**Homo sapiens GIMAP1-GIMAP5 (GIMAP1-GIMAP5 readthrough)**

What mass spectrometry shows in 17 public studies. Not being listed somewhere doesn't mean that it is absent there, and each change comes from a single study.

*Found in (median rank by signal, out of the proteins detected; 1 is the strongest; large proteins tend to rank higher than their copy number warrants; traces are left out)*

  T-ALL cells  no. 1200 of 7500 (1 study)
  thoracic aorta  no. 1300 of 6800 (1 study)
  lung microvascular endothelial cells  no. 1300 of 4600 (1 study)
  craniopharyngioma  no. 2300 of 5300 (1 study)
  subcutaneous adipose tissue  no. 2200 of 3900 (1 study)
  iPSC-derived microglia  no. 3200 of 6500 (1 study)
  brain microvascular endothelial cells  no. 3000 of 5300 (1 study)
  pancreatic islets  no. 3100 of 4700 (1 study)
  breast  no. 4800 of 7300 (1 study)

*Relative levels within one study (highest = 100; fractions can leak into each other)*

  TALL-104 cells 100, PEER cells 74, RPMI-8402 cells 66, CCRF-HSB-2 cells 53, down to HPB-ALL cells 5
  Jurkat cells 100, CAL-33 cells 33, HEK293T cells 12
  stromal vascular fraction 100, white adipose tissue 27

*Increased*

  autoimmune hepatitis vs metabolic dysfunction-associated steatotic liver disease [liver tissue of adults]: 1.5x (n=15)
  formalin-fixed paraffin-embedded vs fresh frozen preservation [WHO grade I meningioma tumour tissue from patients]: 1.9x (n=8)
  interferon gamma (M1 polarisation) vs M-CSF-only control [surface proteins of human monocyte-derived macrophages differentiated in culture from CD14+ blood monocytes]: 2.9x (n=2)

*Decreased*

  50 µM morphine (24 h) vs untreated [primary human brain microvascular endothelial cells grown in culture]: 2.2x (n=3)
  100 µM morphine (24 h) vs untreated [primary human brain microvascular endothelial cells grown in culture]: 2x (n=3)
  interleukin-4 (M2a polarisation) vs M-CSF-only control [surface proteins of human monocyte-derived macrophages differentiated in culture from CD14+ blood monocytes]: 3.5x (n=2)

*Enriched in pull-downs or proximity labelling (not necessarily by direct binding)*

  mEGFP-SEC22B pull-down vs mEGFP alone pull-down [GFP-Trap pull-downs from lentivirally transduced human HUVECs]: quantified only in SEC22B-GFP (n=3)

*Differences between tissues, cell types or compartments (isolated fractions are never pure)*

  primary adipocytes vs stromal vascular fraction [Homo sapiens]: 16x lower (n=7)
  membrane/organelle fraction vs cytosol, resting cells [Homo sapiens CD4+ T cells]: 3.8x higher (n=3)
  whole adipose tissue vs stromal vascular fraction [Homo sapiens]: 3.5x lower (n=7)